**Cricetulus griseus non-specific serine/threonine protein kinase (I79_007624) [G3HB11]**

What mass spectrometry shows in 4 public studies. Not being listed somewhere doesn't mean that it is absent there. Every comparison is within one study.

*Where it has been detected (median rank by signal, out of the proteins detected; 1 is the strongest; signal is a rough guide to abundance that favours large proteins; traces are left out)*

- CHO-K1 cells: no. 1100 of 4400 (3 studies, 720 to 1300)
- CHO-K1GS cells: no. 2400 of 4700 (1 study)

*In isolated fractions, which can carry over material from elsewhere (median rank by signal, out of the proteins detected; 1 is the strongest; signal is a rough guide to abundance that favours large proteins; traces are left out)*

- CHO cells, subcellular fractions pooled: no. 430 of 4600 (1 study)